# PA14_46900 (Sn-glycerol-3-phosphate transporter), Pseudomonas aeruginosa

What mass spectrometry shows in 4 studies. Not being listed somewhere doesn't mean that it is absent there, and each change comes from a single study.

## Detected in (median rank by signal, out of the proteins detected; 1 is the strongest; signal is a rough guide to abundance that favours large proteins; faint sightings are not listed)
* pellicle biofilm — #900 of 1800 (1 study)
* cultured cells — #2000 of 3500 (2 studies, 1600 to 2400)

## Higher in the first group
* 3 h vs 1 h of growth — Pseudomonas aeruginosa PA14 liquid cultures — 3-fold (n=4)

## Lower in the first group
* nutrient-replete growth vs 48 h nitrogen starvation — Pseudomonas aeruginosa UCBPP-PA14 cells in MOPS minimal medium — 2.7-fold (n=4)
* 6 h vs 1 h of growth — Pseudomonas aeruginosa PA14 liquid cultures — 1.8-fold (n=4)